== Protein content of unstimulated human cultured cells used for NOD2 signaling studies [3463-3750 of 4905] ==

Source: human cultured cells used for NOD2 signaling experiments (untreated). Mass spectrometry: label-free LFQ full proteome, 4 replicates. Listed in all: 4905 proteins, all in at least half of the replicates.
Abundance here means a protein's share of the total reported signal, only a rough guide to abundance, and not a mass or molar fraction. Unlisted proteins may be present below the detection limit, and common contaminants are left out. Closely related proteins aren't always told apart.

ARAF Serine/threonine-protein kinase A-Raf — 13 ppm
CDC16 Cell division cycle protein 16 homolog — 13 ppm
GCC1 GRIP and coiled-coil domain-containing protein 1 — 13 ppm
SIRT2 NAD-dependent protein deacetylase sirtuin-2 — 13 ppm
HDDC2 5'-deoxynucleotidase HDDC2 — 13 ppm
WDR4 tRNA (guanine-N(7)-)-methyltransferase non-catalytic subunit WDR4 — 13 ppm
C11orf54 Ester hydrolase C11orf54 — 13 ppm
AGPAT2 1-acyl-sn-glycerol-3-phosphate acyltransferase beta — 13 ppm
TRAPPC5 Trafficking protein particle complex subunit 5 — 13 ppm
FAM32A Protein FAM32A — 13 ppm
TDP1 Tyrosyl-DNA phosphodiesterase 1 — 13 ppm
MORF4L2 Mortality factor 4-like protein 2 — 13 ppm
SLC7A1 High affinity cationic amino acid transporter 1 — 13 ppm
TOR1A Torsin-1A — 13 ppm
INTS5 Integrator complex subunit 5 — 13 ppm
RCOR3 REST corepressor 3 — 13 ppm
MYD88 Myeloid differentiation primary response protein MyD88 — 13 ppm
ANKRD17 Ankyrin repeat domain-containing protein 17 — 13 ppm
NCAPH2 Condensin-2 complex subunit H2 — 13 ppm
SHOC2 Leucine-rich repeat protein SHOC-2 — 13 ppm
BRD7 Bromodomain-containing protein 7 — 13 ppm
PPP1R21 Protein phosphatase 1 regulatory subunit 21 — 13 ppm
SAP30BP SAP30-binding protein — 13 ppm
ST14 Suppressor of tumorigenicity 14 protein — 13 ppm
MRPL55 Large ribosomal subunit protein mL55 — 13 ppm
ABHD11 sn-1-specific diacylglycerol lipase ABHD11 — 13 ppm
PTRH2 Peptidyl-tRNA hydrolase 2, mitochondrial — 13 ppm
MARK3 MAP/microtubule affinity-regulating kinase 3 — 13 ppm
ANKLE2 Ankyrin repeat and LEM domain-containing protein 2 — 13 ppm
ACYP1 Acylphosphatase-1 — 13 ppm
METTL13 eEF1A lysine and N-terminal methyltransferase — 13 ppm
PAIP2 Polyadenylate-binding protein-interacting protein 2 — 13 ppm
METTL1 tRNA (guanine-N(7)-)-methyltransferase — 13 ppm
TRMT112 Multifunctional methyltransferase subunit TRM112-like protein — 13 ppm
INTS11 Integrator complex subunit 11 — 13 ppm
ERI3 ERI1 exoribonuclease 3 — 13 ppm
IRAK4 Interleukin-1 receptor-associated kinase 4 — 13 ppm
EMC3 ER membrane protein complex subunit 3 — 13 ppm
MRPS6 Small ribosomal subunit protein bS6m — 13 ppm
MRPS18B Small ribosomal subunit protein mS40 — 13 ppm
ATP2A3 Sarcoplasmic/endoplasmic reticulum calcium ATPase 3 — 13 ppm
EDEM1 ER degradation-enhancing alpha-mannosidase-like protein 1 — 13 ppm
RASA2 Ras GTPase-activating protein 2 — 13 ppm
EP300 Histone acetyltransferase p300 — 13 ppm
EI24 Etoposide-induced protein 2.4 homolog — 13 ppm
ZNF512B Zinc finger protein 512B — 13 ppm
MTF2 Metal-response element-binding transcription factor 2 — 13 ppm
PMM2 Phosphomannomutase 2 — 13 ppm
DCUN1D5 DCN1-like protein 5 — 13 ppm
BCAP29 B-cell receptor-associated protein 29 — 13 ppm
B3GAT3 Galactosylgalactosylxylosylprotein 3-beta-glucuronosyltransferase 3 — 13 ppm
PPP2CB Serine/threonine-protein phosphatase 2A catalytic subunit beta isoform — 13 ppm
POLR3A DNA-directed RNA polymerase III subunit RPC1 — 13 ppm
KCTD12 BTB/POZ domain-containing protein KCTD12 — 13 ppm
MAPK3 Mitogen-activated protein kinase 3 — 13 ppm
GDAP2 Ganglioside-induced differentiation-associated protein 2 — 13 ppm
TRIM65 E3 ubiquitin-protein ligase TRIM65 — 13 ppm
CBX8 Chromobox protein homolog 8 — 13 ppm
RPS6KA4 Ribosomal protein S6 kinase alpha-4 — 13 ppm
TPRKB EKC/KEOPS complex subunit TPRKB — 13 ppm
TMEM201 Transmembrane protein 201 — 13 ppm
MLLT1 Protein ENL — 13 ppm
YBX3 Y-box-binding protein 3 — 13 ppm
PDXP Chronophin — 13 ppm
NFKBIE NF-kappa-B inhibitor epsilon — 13 ppm
NFKB2 Nuclear factor NF-kappa-B p100 subunit — 13 ppm
MED8 Mediator of RNA polymerase II transcription subunit 8 — 13 ppm
OS9 Protein OS-9 — 13 ppm
PIK3C3 Phosphatidylinositol 3-kinase catalytic subunit type 3 — 13 ppm
APP Amyloid-beta precursor protein — 13 ppm
MRPL24 Large ribosomal subunit protein uL24m — 13 ppm
DHTKD1 2-oxoadipate dehydrogenase complex component E1 — 12 ppm
NBAS NBAS subunit of NRZ tethering complex — 12 ppm
CEP43 Centrosomal protein 43 — 12 ppm
MRPL18 Large ribosomal subunit protein uL18m — 12 ppm
ARHGAP27 Rho GTPase-activating protein 27 — 12 ppm
SCPEP1 Retinoid-inducible serine carboxypeptidase — 12 ppm
METTL26 Methyltransferase-like 26 — 12 ppm
TRIM56 E3 ubiquitin-protein ligase TRIM56 — 12 ppm
COG2 Conserved oligomeric Golgi complex subunit 2 — 12 ppm
FNDC3B Fibronectin type III domain-containing protein 3B — 12 ppm
CCZ1/CCZ1B Vacuolar fusion protein CCZ1 homolog — 12 ppm
IMP3 U3 small nucleolar ribonucleoprotein protein IMP3 — 12 ppm
SLAIN2 SLAIN motif-containing protein 2 — 12 ppm
COX8A Cytochrome c oxidase subunit 8A, mitochondrial — 12 ppm
S100P Protein S100-P — 12 ppm
UBR2 E3 ubiquitin-protein ligase UBR2 — 12 ppm
GALNT1 Polypeptide N-acetylgalactosaminyltransferase 1 — 12 ppm
MRPS24 Small ribosomal subunit protein uS3m — 12 ppm
TTC27 Tetratricopeptide repeat protein 27 — 12 ppm
MTRR Methionine synthase reductase — 12 ppm
AAMP Angio-associated migratory cell protein — 12 ppm
MAP4K4 Mitogen-activated protein kinase kinase kinase kinase 4 — 12 ppm
WRNIP1 ATPase WRNIP1 — 12 ppm
TAOK1 Serine/threonine-protein kinase TAO1 — 12 ppm
FUT4 Alpha-(1,3)-fucosyltransferase 4 — 12 ppm
NME3 Nucleoside diphosphate kinase 3 — 12 ppm
UBE2J1 Ubiquitin-conjugating enzyme E2 J1 — 12 ppm
PPP1R18 Phostensin — 12 ppm
TMEM63A Mechanosensitive cation channel TMEM63A — 12 ppm
UBXN6 UBX domain-containing protein 6 — 12 ppm
CCDC9 Coiled-coil domain-containing protein 9 — 12 ppm
TTI1 TELO2-interacting protein 1 homolog — 12 ppm
RASA1 Ras GTPase-activating protein 1 — 12 ppm
NHERF2 Na(+)/H(+) exchange regulatory cofactor NHE-RF2 — 12 ppm
WARS2 Tryptophan--tRNA ligase, mitochondrial — 12 ppm
CEP85 Centrosomal protein of 85 kDa — 12 ppm
POMP Proteasome maturation protein — 12 ppm
INTS6 Integrator complex subunit 6 — 12 ppm
ACTR10 Actin-related protein 10 — 12 ppm
PTPN2 Tyrosine-protein phosphatase non-receptor type 2 — 12 ppm
GGA3 ADP-ribosylation factor-binding protein GGA3 — 12 ppm
PCBD1 Pterin-4-alpha-carbinolamine dehydratase — 12 ppm
NUDT3 Diphosphoinositol polyphosphate phosphohydrolase 1 — 12 ppm
CHAF1A Chromatin assembly factor 1 subunit A — 12 ppm
GCLC Glutamate--cysteine ligase catalytic subunit — 12 ppm
MCM3AP Germinal-center associated nuclear protein — 12 ppm
SEPHS2 Selenide, water dikinase 2 — 12 ppm
FTO Alpha-ketoglutarate-dependent dioxygenase FTO — 12 ppm
PPP1R12C Protein phosphatase 1 regulatory subunit 12C — 12 ppm
PSD4 PH and SEC7 domain-containing protein 4 — 12 ppm
STK24 Serine/threonine-protein kinase 24 — 12 ppm
CD2BP2 CD2 antigen cytoplasmic tail-binding protein 2 — 12 ppm
SCARB1 Scavenger receptor class B member 1 — 12 ppm
PIK3CB Phosphatidylinositol 4,5-bisphosphate 3-kinase catalytic subunit beta isoform — 12 ppm
GTF2E2 Transcription initiation factor IIE subunit beta — 12 ppm
LMBRD2 G-protein coupled receptor-associated protein LMBRD2 — 12 ppm
TRUB1 Pseudouridylate synthase TRUB1 — 12 ppm
DAG1 Dystroglycan 1 — 12 ppm
CPSF4 Cleavage and polyadenylation specificity factor subunit 4 — 12 ppm
GINS4 DNA replication complex GINS protein SLD5 — 12 ppm
FOXP1 Forkhead box protein P1 — 12 ppm
QNG1 Queuosine 5'-phosphate N-glycosylase/hydrolase — 12 ppm
ASCC1 Activating signal cointegrator 1 complex subunit 1 — 12 ppm
TAF5 Transcription initiation factor TFIID subunit 5 — 12 ppm
TMEM41B Transmembrane protein 41B — 12 ppm
USP22 Ubiquitin carboxyl-terminal hydrolase 22 — 12 ppm
ME1 NADP-dependent malic enzyme — 12 ppm
TTC38 Tetratricopeptide repeat protein 38 — 12 ppm
CIP2A Protein CIP2A — 12 ppm
NFIC Nuclear factor 1 C-type — 12 ppm
TMED1 Transmembrane emp24 domain-containing protein 1 — 12 ppm
NSD2 Histone-lysine N-methyltransferase NSD2 — 12 ppm
GSTZ1 Maleylacetoacetate isomerase — 12 ppm
CD37 Leukocyte antigen CD37 — 12 ppm
SLC43A3 Equilibrative nucleobase transporter 1 — 12 ppm
SHPK Sedoheptulokinase — 12 ppm
POU2F1/POU2F3 POU domain, class 2, transcription factor 1 — 12 ppm
ATRX Transcriptional regulator ATRX — 12 ppm
MT-ND4 NADH-ubiquinone oxidoreductase chain 4 — 12 ppm
MYADM Myeloid-associated differentiation marker — 12 ppm
TAF7 Transcription initiation factor TFIID subunit 7 — 12 ppm
CD74 HLA class II histocompatibility antigen gamma chain — 12 ppm
TM9SF4 Transmembrane 9 superfamily member 4 — 12 ppm
CEP350 Centrosome-associated protein 350 — 12 ppm
TRAPPC2L Trafficking protein particle complex subunit 2-like protein — 12 ppm
ANKZF1 tRNA endonuclease ANKZF1 — 12 ppm
KNOP1 Lysine-rich nucleolar protein 1 — 12 ppm
SCRN2 Secernin-2 — 12 ppm
MBP Myelin basic protein — 12 ppm
ANKMY2 Ankyrin repeat and MYND domain-containing protein 2 — 12 ppm
VPS26C Vacuolar protein sorting-associated protein 26C — 12 ppm
ACOT9 Acyl-coenzyme A thioesterase 9, mitochondrial — 12 ppm
BUD13 BUD13 homolog — 12 ppm
DCTN6 Dynactin subunit 6 — 12 ppm
SUGP1 SURP and G-patch domain-containing protein 1 — 11 ppm
ABCB7 Iron-sulfur clusters transporter ABCB7, mitochondrial — 11 ppm
CASP8 Caspase-8 — 11 ppm
CYBC1 Cytochrome b-245 chaperone 1 — 11 ppm
NDUFS8 NADH dehydrogenase [ubiquinone] iron-sulfur protein 8, mitochondrial — 11 ppm
TRIAP1 TP53-regulated inhibitor of apoptosis 1 — 11 ppm
MROH1 Maestro heat-like repeat-containing protein family member 1 — 11 ppm
CARS2 Probable cysteine--tRNA ligase, mitochondrial — 11 ppm
XRN1 5'-3' exoribonuclease 1 — 11 ppm
CD46 Membrane cofactor protein — 11 ppm
EEF2K Eukaryotic elongation factor 2 kinase — 11 ppm
INPP5B Type II inositol 1,4,5-trisphosphate 5-phosphatase — 11 ppm
MBLAC2 Acyl-coenzyme A thioesterase MBLAC2 — 11 ppm
MEF2C Myocyte-specific enhancer factor 2C — 11 ppm
HTATIP2 Protein HTATIP2 — 11 ppm
RBM5 RNA-binding protein 5 — 11 ppm
BST2 Bone marrow stromal antigen 2 — 11 ppm
GPR108 Protein GPR108 — 11 ppm
CCDC32 Coiled-coil domain-containing protein 32 — 11 ppm
ARHGAP18 Rho GTPase-activating protein 18 — 11 ppm
PIEZO1 Piezo-type mechanosensitive ion channel component 1 — 11 ppm
CYP20A1 Cytochrome P450 20A1 — 11 ppm
KBTBD11 Kelch repeat and BTB domain-containing protein 11 — 11 ppm
RANBP6 Ran-binding protein 6 — 11 ppm
METTL16 RNA N(6)-adenosine-methyltransferase METTL16 — 11 ppm
UBE2T Ubiquitin-conjugating enzyme E2 T — 11 ppm
COG5 Conserved oligomeric Golgi complex subunit 5 — 11 ppm
LCLAT1 Lysocardiolipin acyltransferase 1 — 11 ppm
MTMR9 Myotubularin-related protein 9 — 11 ppm
IWS1 Protein IWS1 homolog — 11 ppm
BNIP2 BCL2/adenovirus E1B 19 kDa protein-interacting protein 2 — 11 ppm
PRMT3 Protein arginine N-methyltransferase 3 — 11 ppm
NUDT19 Acyl-coenzyme A diphosphatase NUDT19 — 11 ppm
LRWD1 Leucine-rich repeat and WD repeat-containing protein 1 — 11 ppm
SLC7A11 Cystine/glutamate transporter — 11 ppm
PAXBP1 PAX3- and PAX7-binding protein 1 — 11 ppm
DNAJB6 DnaJ homolog subfamily B member 6 — 11 ppm
COL6A1 Collagen alpha-1(VI) chain — 11 ppm
PXN Paxillin — 11 ppm
RPP40 Ribonuclease P protein subunit p40 — 11 ppm
CCDC25 Coiled-coil domain-containing protein 25 — 11 ppm
NOTCH2 Neurogenic locus notch homolog protein 2 — 11 ppm
ADGRL2 Adhesion G protein-coupled receptor L2 — 11 ppm
CIT Citron Rho-interacting kinase — 11 ppm
COG7 Conserved oligomeric Golgi complex subunit 7 — 11 ppm
INCENP Inner centromere protein — 11 ppm
ZFP91 E3 ubiquitin-protein ligase ZFP91 — 11 ppm
ICMT Protein-S-isoprenylcysteine O-methyltransferase — 11 ppm
HDDC3 Guanosine-3',5'-bis(diphosphate) 3'-pyrophosphohydrolase MESH1 — 11 ppm
BAZ2A Bromodomain adjacent to zinc finger domain protein 2A — 11 ppm
CAPN7 Calpain-7 — 11 ppm
NAT1 Arylamine N-acetyltransferase 1 — 11 ppm
TWF1 Twinfilin-1 — 11 ppm
PPP1R11 E3 ubiquitin-protein ligase PPP1R11 — 11 ppm
ACOT8 Acyl-coenzyme A thioesterase 8 — 11 ppm
WDR37 WD repeat-containing protein 37 — 11 ppm
TERF2 Telomeric repeat-binding factor 2 — 11 ppm
EXOSC1 Exosome complex component CSL4 — 11 ppm
ATF7 Cyclic AMP-dependent transcription factor ATF-7 — 11 ppm
GOLM2 Protein GOLM2 — 11 ppm
MRPL16 Large ribosomal subunit protein uL16m — 11 ppm
FAHD1 Oxaloacetate tautomerase FAHD1, mitochondrial — 11 ppm
COA3 Cytochrome c oxidase assembly factor 3 homolog, mitochondrial — 11 ppm
NEU1 Sialidase-1 — 11 ppm
COMMD8 COMM domain-containing protein 8 — 11 ppm
MAP2K3 Dual specificity mitogen-activated protein kinase kinase 3 — 11 ppm
LARS2 Leucine--tRNA ligase, mitochondrial — 11 ppm
TMEM192 Transmembrane protein 192 — 11 ppm
CXorf38 Uncharacterized protein CXorf38 — 11 ppm
SDHD Succinate dehydrogenase [ubiquinone] cytochrome b small subunit, mitochondrial — 11 ppm
GMEB1 Glucocorticoid modulatory element-binding protein 1 — 11 ppm
GINS1 DNA replication complex GINS protein PSF1 — 11 ppm
TNFAIP8 Tumor necrosis factor alpha-induced protein 8 — 11 ppm
RUNX2 Runt-related transcription factor 2 — 11 ppm
GTF3C3 General transcription factor 3C polypeptide 3 — 11 ppm
GOLGA5 Golgin subfamily A member 5 — 11 ppm
MED17 Mediator of RNA polymerase II transcription subunit 17 — 11 ppm
AFTPH Aftiphilin — 11 ppm
RCL1 RNA 3'-terminal phosphate cyclase-like protein — 11 ppm
ATG16L1 Autophagy-related protein 16-1 — 11 ppm
MRPS11 Small ribosomal subunit protein uS11m — 11 ppm
MOB3A MOB kinase activator 3A — 11 ppm
SLC30A7 Zinc transporter 7 — 11 ppm
ELP4 Elongator complex protein 4 — 11 ppm
HSPA13 Heat shock 70 kDa protein 13 — 11 ppm
CLTCL1 Clathrin heavy chain 2 — 11 ppm
GINS3 DNA replication complex GINS protein PSF3 — 11 ppm
DYRK1A Dual specificity tyrosine-phosphorylation-regulated kinase 1A — 11 ppm
MLST8 Target of rapamycin complex subunit LST8 — 11 ppm
RAB24 Ras-related protein Rab-24 — 11 ppm
RENBP N-acylglucosamine 2-epimerase — 11 ppm
DNAJC17 DnaJ homolog subfamily C member 17 — 11 ppm
SAP130 Histone deacetylase complex subunit SAP130 — 11 ppm
RFT1 Man(5)GlcNAc(2)-PP-dolichol translocation protein RFT1 — 10 ppm
ANO10 Anoctamin-10 — 10 ppm
MPHOSPH8 M-phase phosphoprotein 8 — 10 ppm
TAF6 Transcription initiation factor TFIID subunit 6 — 10 ppm
POLE DNA polymerase epsilon catalytic subunit A — 10 ppm
ACBD5 Acyl-CoA-binding domain-containing protein 5 — 10 ppm
CMAS N-acylneuraminate cytidylyltransferase — 10 ppm
GPAA1 GPI-anchor transamidase component GPAA1 — 10 ppm
ACAA2 3-ketoacyl-CoA thiolase, mitochondrial — 10 ppm
GABPB1 GA-binding protein subunit beta-1 — 10 ppm
LLPH Protein LLP homolog — 10 ppm
PURB Transcriptional regulator protein Pur-beta — 10 ppm
JUND Transcription factor JunD — 10 ppm
NDUFAF2 NADH dehydrogenase [ubiquinone] 1 alpha subcomplex assembly factor 2 — 10 ppm
USP3 Ubiquitin carboxyl-terminal hydrolase 3 — 10 ppm
PGGT1B Geranylgeranyl transferase type-1 subunit beta — 10 ppm
RCC1L RCC1-like G exchanging factor-like protein — 10 ppm
RBMS1 RNA-binding motif, single-stranded-interacting protein 1 — 10 ppm
DMRTA2 Doublesex- and mab-3-related transcription factor A2 — 10 ppm
SELENOH Selenoprotein H — 10 ppm
KDM4B Lysine-specific demethylase 4B — 10 ppm
TMEM11 Transmembrane protein 11, mitochondrial — 10 ppm
WIPF1 WAS/WASL-interacting protein family member 1 — 10 ppm
UTP23 rRNA-processing protein UTP23 homolog — 10 ppm
SASS6 Spindle assembly abnormal protein 6 homolog — 10 ppm
PDP1 [Pyruvate dehydrogenase [acetyl-transferring]]-phosphatase 1, mitochondrial — 10 ppm
FOCAD Focadhesin — 10 ppm
GCA Grancalcin — 10 ppm
KCMF1 E3 ubiquitin-protein ligase KCMF1 — 10 ppm
TTC39C Tetratricopeptide repeat protein 39C — 10 ppm